## Homo sapiens BLMH, Bleomycin hydrolase (entries 1 to 263 of 1055)

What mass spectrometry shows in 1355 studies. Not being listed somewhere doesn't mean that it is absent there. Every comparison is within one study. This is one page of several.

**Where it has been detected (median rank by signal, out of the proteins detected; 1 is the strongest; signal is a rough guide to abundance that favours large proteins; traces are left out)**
• stratum corneum  #86 of 3500 (1 study)
• epidermis  #55 of 1000 (5 studies, 27 to 830)
• arterial media  #60 of 670 (1 study)
• inner limiting membrane  #61 of 670 (1 study)
• intracranial artery  #49 of 420 (1 study)
• sweat  #80 of 920 (2 studies, 77 to 84)
• hair shaft  #69 of 440 (3 studies, 58 to 91)
• small airway  #180 of 2600 (1 study)
• skin epidermis  #61 of 240 (1 study)
• LUHMES cells  #270 of 4700 (2 studies, 220 to 330)
• KM12SM cells  #330 of 6700 (1 study)
• JJN-3 cells  #380 of 8400 (1 study)
• choroid plexus organoids  #330 of 6300 (1 study)
• alveoli  #160 of 1400 (1 study)
• LP-1 cells  #380 of 8100 (1 study)
• NCI-H660 cells  #420 of 9500 (1 study)
• iPSC-derived endothelial cells  #360 of 6700 (1 study)
• CHP-212 cells  #190 of 1900 (1 study)
• epiretinal membrane  #150 of 1200 (1 study)
• dermal interstitial fluid  #170 of 1300 (1 study)
• epithelium overlying fibroblastic foci  #240 of 2500 (1 study)
• skeletal muscle fibers  #220 of 2200 (7 studies, 130 to 1100)
• anterior lens capsule  #360 of 5500 (1 study)
• MEG-01 cells  #450 of 7300 (2 studies, 380 to 530)
• imBMEP-A cells  #330 of 3500 (1 study)
• THP-1 macrophages (Homo sapiens with Vaccinia virus)  #480 of 7200 (1 study)
• T2 cells  #390 of 4700 (1 study)
• honeycomb cyst airway  #340 of 3500 (1 study)
• KM12C cells  #470 of 6800 (1 study)
• HMy2.C1R cells  #520 of 7700 (1 study)
• 293T cells (Homo sapiens with Severe acute respiratory syndrome coronavirus 2)  #520 of 7600 (1 study)
• NALM-6 cells  #560 of 8100 (1 study)
• 293T cells  #540 of 7600 (1 study)
• T-ALL cells  #580 of 7500 (1 study)
• epidermis of skin equivalent  #410 of 3700 (1 study)
• telencephalic organoids  #520 of 5900 (1 study)
• brain endothelial cells  #630 of 8500 (1 study)
• tubulointerstitium  #250 of 1300 (1 study)
• OPM-2 cells  #620 of 8100 (1 study)
• kidney endothelial cells  #640 of 8500 (1 study)
• platelets  #410 of 3300 (6 studies, 140 to 610)
• GP2d cells  #560 of 6200 (1 study)
• lung endothelial cells  #660 of 8500 (1 study)
• cholangiocytes  #630 of 7500 (1 study)
• neural stem cells  #690 of 8400 (2 studies, 450 to 920)
• liver endothelial cells  #690 of 8400 (1 study)
• ME-1 cells  #570 of 5800 (1 study)
• HUVEC  #600 of 6300 (6 studies, 450 to 980)
• iPSC-derived dopaminergic neurons  #710 of 8800 (1 study)
• pancreatic stroma  #340 of 2000 (1 study)
• CD8+ T cell clones  #410 of 2800 (1 study)
• Ramos cells  #520 of 4500 (5 studies, 260 to 980)
• thrombus  #330 of 1800 (2 studies, 320 to 330)
• NB1 cells  #710 of 8300 (2 studies, 630 to 800)
• cardiac endothelial cells  #720 of 8400 (1 study)
• coronary artery endothelial cells  #490 of 3900 (4 studies, 310 to 930)
• QBI-293 cells  #660 of 7000 (1 study)
• COR-L24 cells  #730 of 8500 (1 study)
• Flp-In 293 cells  #690 of 7700 (1 study)
• induced neurons  #610 of 5900 (5 studies, 300 to 1200)
• gastric tumor tissue  #310 of 1500 (1 study)
• blood outgrowth endothelial cells  #730 of 8300 (1 study)
• K562 cells  #620 of 5900 (23 studies, middle half 480 to 1000)
• prostate tumor orthograft (Homo sapiens with Mus musculus)  #430 of 3000 (1 study)
• EGI-1 cells  #610 of 5800 (1 study)
• cerebral organoids  #590 of 5400 (9 studies, middle half 500 to 880)
• exocrine pancreas parenchyma  #400 of 2500 (1 study)
• RC-K8 cells  #720 of 7800 (1 study)
• MNT-1 cells  #620 of 5800 (2 studies, 360 to 880)
• iPSC-derived neurons  #680 of 6800 (6 studies, 360 to 1300)
• lymph node perfusate  #320 of 1500 (1 study)
• hematopoietic stem cells  #490 of 3500 (1 study)
• TEX cells  #690 of 6800 (1 study)
• iPSC-derived cardiomyocyte differentiation culture  #560 of 4400 (1 study)
• SK-OV-3 cells  #590 of 4800 (3 studies, 480 to 1600)
• HEK293A cells  #560 of 4400 (1 study)
• Huh7 cells (Homo sapiens with SARS coronavirus)  #690 of 6500 (1 study)
• aortic endothelial cells  #680 of 6100 (2 studies, 630 to 730)
• Flp-In T-REx 293 cells  #790 of 8300 (1 study)
• HAP1 cells  #730 of 7000 (12 studies, middle half 620 to 900)
• NCI-H838 cells  #490 of 3100 (1 study)
• OCI-Ly1 cells  #780 of 7900 (1 study)
• MOLT-4 cells  #660 of 5600 (2 studies, 650 to 670)
• Kasumi-1 cells  #590 of 4500 (3 studies, 560 to 870)
• DAOY cells  #690 of 5900 (2 studies, 580 to 810)
• aqueous humor  #300 of 1100 (3 studies, 230 to 810)
• AMO-1 cells  #660 of 5300 (1 study)
• endothelial colony forming cells  #820 of 8300 (1 study)
• HEK293 Flp-In cells  #830 of 8400 (1 study)
• Ewing sarcoma xenograft tumors (Homo sapiens with Mus musculus)  #680 of 5600 (1 study)
• ventricular zone  #460 of 2600 (1 study)
• A375R cells  #690 of 5600 (1 study)
• iPSC-derived myoblasts  #690 of 5700 (1 study)
• SNU-423 cells  #750 of 6600 (1 study)
• HD-MB03 cells  #620 of 4300 (2 studies, 550 to 680)
• cardiac organoids  #680 of 5200 (2 studies, 410 to 950)
• double-positive cells  #710 of 5800 (1 study)
• KG-1a cells  #730 of 6000 (1 study)
• MKL-1 cells (Homo sapiens with Merkel cell polyomavirus)  #590 of 3900 (1 study)
• Ewing sarcoma cells  #810 of 7300 (1 study)
• 92-1 cells  #520 of 2900 (1 study)
• iPSC-derived neural cells  #870 of 8300 (1 study)
• substantia nigra  #690 of 5200 (1 study)
• SW1990 cells  #800 of 7000 (1 study)
• CD8+ T cells  #490 of 2600 (3 studies, 290 to 1600)
• RS4;11 cells  #740 of 5800 (1 study)
• SEM cells  #880 of 8100 (1 study)
• HEK293 cells  #750 of 5900 (49 studies, middle half 600 to 950)
• neurons  #740 of 5800 (1 study)
• Purkinje cells  #580 of 3400 (1 study)
• red blood cells  #220 of 490 (7 studies, 98 to 320)
• endometrial organoids  #320 of 1100 (1 study)
• type 1 skeletal muscle fibers  #430 of 1900 (1 study)
• A673 cells  #770 of 5900 (2 studies, 570 to 960)
• iPSC-derived midbrain progenitor cells  #820 of 6700 (1 study)
• Merkel cell carcinoma xenograft tumor (Homo sapiens with Mus musculus)  #1000 of 11000 (1 study)
• glioblastoma cells  #810 of 6400 (5 studies, 570 to 1300)
• A375 cells  #760 of 5600 (16 studies, middle half 640 to 1000)
• pancreatic duct-like organoids  #730 of 5200 (2 studies, 390 to 1100)
• SET-2 cells  #790 of 5900 (1 study)
• mammary xenograft tumor (Homo sapiens with Mus musculus)  #920 of 8100 (1 study)
• skin  #440 of 1900 (14 studies, middle half 220 to 480)
• internal thoracic artery endothelial cells  #560 of 3000 (1 study)
• SKOV3-IP1 cells  #820 of 6300 (1 study)
• iPSC-derived neuronal cells  #910 of 7600 (1 study)
• embryo  #360 of 1200 (1 study)
• mammary epithelial and breast cancer cell lines  #690 of 4300 (1 study)
• Jurkat cells  #810 of 5900 (18 studies, middle half 590 to 1000)
• H460 cells  #860 of 6500 (1 study)
• CD8+ CAR-T cells  #850 of 6400 (1 study)
• HL-60 cells  #780 of 5400 (5 studies, 420 to 2300)
• feces  #260 of 610 (1 study)
• T-REx-293 cells  #900 of 7100 (2 studies, 490 to 1300)
• midbrain organoids  #710 of 4400 (2 studies, 580 to 840)
• SKM-1 cells  #840 of 6000 (1 study)
• Huh-7 Lunet cells  #560 of 2700 (1 study)
• HCCLM3 cells  #830 of 5800 (1 study)
• skin tumor  #880 of 6500 (1 study)
• K029A cells  #880 of 6600 (1 study)
• IMR-32 cells  #610 of 3200 (1 study)
• KG-1 cells  #850 of 6000 (1 study)
• pancreatic islets  #750 of 4700 (3 studies, 650 to 1900)
• LNCaP-abl cells  #480 of 1900 (1 study)
• neural progenitor cells  #890 of 6500 (4 studies, 660 to 1200)
• medulloblastoma  #970 of 7700 (2 studies, 800 to 1100)
• PEER cells  #640 of 3400 (1 study)
• DU145 cells  #870 of 6200 (2 studies, 780 to 970)
• prostate cancer cells  #940 of 7100 (3 studies, 480 to 4900)
• articular chondrocytes  #950 of 7200 (1 study)
• SCaBER cells  #820 of 5400 (1 study)
• B-ALL cells  #480 of 1800 (1 study)
• maternal-fetal contact region  #390 of 1200 (1 study)
• vertebral bone marrow  #310 of 760 (1 study)
• endothelial cells  #740 of 4300 (1 study)
• pelvis bone marrow  #840 of 5500 (1 study)
• glioma stem cells  #950 of 7000 (3 studies, 580 to 1000)
• Expi293F cells  #660 of 3400 (1 study)
• VCaP cells  #900 of 6300 (2 studies, 780 to 1000)
• CCRF-CEM cells  #690 of 3600 (1 study)
• retinal pigment epithelium  #960 of 7100 (1 study)
• CD34+ hematopoietic stem/progenitor cells  #950 of 7000 (1 study)
• Huh7 cells  #950 of 7000 (12 studies, middle half 820 to 1700)
• stem cell-derived cardiomyocyte aggregates  #720 of 4000 (1 study)
• tear fluid  #590 of 2700 (6 studies, 370 to 1700)
• lentoid bodies  #1100 of 8700 (1 study)
• JeKo-1 cells  #850 of 5500 (1 study)
• A549-hACE2 cells (Homo sapiens with Severe acute respiratory syndrome coronavirus 2)  #940 of 6700 (1 study)
• Huh7 cells (Homo sapiens with MERS coronavirus)  #960 of 6900 (1 study)
• A549-hACE2 cells  #960 of 6700 (1 study)
• Hep3B2.1-7 cells  #950 of 6600 (1 study)
• 2-cell embryo  #920 of 6100 (1 study)
• mobilized peripheral blood CD34+ cells  #1100 of 8300 (1 study)
• type 2 skeletal muscle fibers  #520 of 1900 (1 study)
• SIG-M5 cells  #910 of 5800 (1 study)
• cardiac microtissue  #680 of 3300 (1 study)
• giant cell tumor of bone cells  #1000 of 7000 (1 study)
• SNU-C5 cells (Homo sapiens with Escherichia coli)  #1100 of 9100 (1 study)
• iPSC-derived retinal pigment epithelium  #1000 of 7600 (1 study)
• MM.1S cells  #900 of 5600 (8 studies, middle half 660 to 1300)
• HEL92.1.7 cells  #910 of 5800 (1 study)
• pancreatic β-like cell spheroids  #580 of 2400 (1 study)
• PSN1 cells  #1100 of 8900 (1 study)
• stool  #230 of 370 (1 study)
• melanoma  #1000 of 7300 (3 studies, 900 to 3200)
• 2102Ep cells  #680 of 3200 (1 study)
• UPMD2 cells  #680 of 3200 (1 study)
• iPSC-derived cardiomyocytes  #940 of 6000 (7 studies, 430 to 2000)
• PLB-985 cells  #940 of 5900 (1 study)
• KBM-7 cells  #1100 of 7500 (1 study)
• A2780 cells  #950 of 6100 (4 studies, 580 to 1300)
• cerebral arteries  #250 of 430 (1 study)
• NB4 cells  #860 of 4900 (2 studies, 840 to 880)
• OCI-AML5 cells  #950 of 5900 (1 study)
• dermal lymphatic endothelial cells  #840 of 4600 (1 study)
• blood  #380 of 950 (3 studies, 320 to 1700)
• blood serum  #380 of 920 (2 studies, 290 to 470)
• liver metastasis  #1100 of 7000 (1 study)
• lens  #370 of 880 (2 studies, 190 to 550)
• KM12L4a cells  #940 of 5600 (1 study)
• HFFF2 cells (Homo sapiens with Human betaherpesvirus 5)  #1000 of 6800 (1 study)
• SNU-C5 cells  #1100 of 8000 (1 study)
• osteoblasts  #1100 of 7100 (1 study)
• LM2 cells  #1100 of 7400 (1 study)
• NT2 cells  #990 of 6100 (2 studies, 600 to 1400)
• osteosarcoma cells  #1100 of 7100 (1 study)
• iPSC-derived cortical neurons  #940 of 5500 (2 studies, 740 to 1100)
• HT-29 cells  #1200 of 8300 (4 studies, 880 to 2400)
• adrenal gland  #1100 of 6900 (2 studies, 880 to 1300)
• LOUCY cells  #780 of 3600 (1 study)
• HEK293T cells  #940 of 5300 (45 studies, middle half 750 to 1200)
• medulloblastoma tumor  #1200 of 8300 (1 study)
• 1BR3-hTERT cells  #1100 of 7400 (1 study)
• AML blasts  #990 of 5800 (2 studies, 320 to 1700)
• brain organoids (Homo sapiens with Oropouche virus)  #940 of 5200 (1 study)
• brain parenchyma  #310 of 570 (1 study)
• NCI-H929 cells  #1200 of 8500 (1 study)
• pluripotent stem cells  #980 of 5600 (1 study)
• cardiac fibroblasts  #740 of 3200 (2 studies, 460 to 1000)
• cerebral thrombus  #300 of 530 (1 study)
• blood plasma  #400 of 930 (5 studies, 170 to 560)
• KARPAS-45 cells  #760 of 3400 (1 study)
• colon cancer cells  #1000 of 6100 (1 study)
• SeAx cells  #770 of 3500 (1 study)
• SH-SY5Y cells  #1100 of 7100 (15 studies, middle half 940 to 1200)
• A-498 cells  #970 of 5300 (2 studies, 950 to 990)
• HCT116 cells  #970 of 5300 (29 studies, middle half 840 to 1300)
• cervical squamous cell carcinoma cells  #1100 of 6300 (1 study)
• fibroblastic foci  #600 of 2000 (2 studies, 490 to 700)
• stem cell-derived cerebral organoids  #1000 of 5600 (1 study)
• RPMI-8226 cells  #1100 of 6200 (2 studies, 520 to 1600)
• IGROV1 cells  #970 of 5200 (1 study)
• MEL202 R625G-DEG cells  #1200 of 7900 (1 study)
• brainstem organoids  #740 of 3000 (1 study)
• ALL-SIL cells  #780 of 3300 (1 study)
• iPSC-derived midbrain dopaminergic neurons  #1100 of 6800 (2 studies, 450 to 1800)
• iPSC-derived astrocytes (Homo sapiens with JC polyomavirus)  #1200 of 7600 (1 study)
• Huh7 xenograft tumor (Homo sapiens with Mus musculus)  #910 of 4400 (1 study)
• AsPC-1 cells  #1000 of 5300 (2 studies, 790 to 1200)
• HLE-B3 cells  #940 of 4600 (1 study)
• EBC-1 cells  #1200 of 7100 (1 study)
• fibroblasts (Homo sapiens with human cytomegalovirus)  #1100 of 6600 (1 study)
• gastric tumor stroma  #540 of 1500 (1 study)
• glomeruli  #550 of 1600 (3 studies, 94 to 640)
• diffuse intrinsic pontine glioma cells  #710 of 2600 (1 study)
• brainstem  #880 of 4000 (1 study)
• AML cells  #1100 of 5800 (4 studies, 540 to 2500)
• pericytes  #1100 of 6500 (1 study)
• umbilical vein endothelial cells  #1000 of 5400 (5 studies, 710 to 3100)
• PNT1A cells  #1000 of 5300 (1 study)
• cortical plate  #710 of 2600 (1 study)
• SW620 cells  #1100 of 6500 (5 studies, 330 to 1500)
• MOLM-13 cells  #1100 of 5800 (3 studies, 540 to 1800)
• RD cells  #1300 of 7700 (2 studies, 1000 to 1500)
• peripheral blood mononuclear cells  #1100 of 5900 (5 studies, 620 to 1600)
• CHLA-266 cells  #750 of 2700 (1 study)
• blastocyst  #1100 of 5800 (1 study)
• infected red blood cells (Plasmodium falciparum with Homo sapiens)  #630 of 1900 (1 study)
• HCT-15 cells  #1100 of 5900 (2 studies, 770 to 1400)
• thymus  #800 of 3100 (1 study)
• synovial membrane  #1200 of 7000 (1 study)
• HPB-ALL cells  #830 of 3200 (1 study)
• HSB-2 cells  #840 of 3300 (1 study)
• EOL-1 cells  #1100 of 5900 (1 study)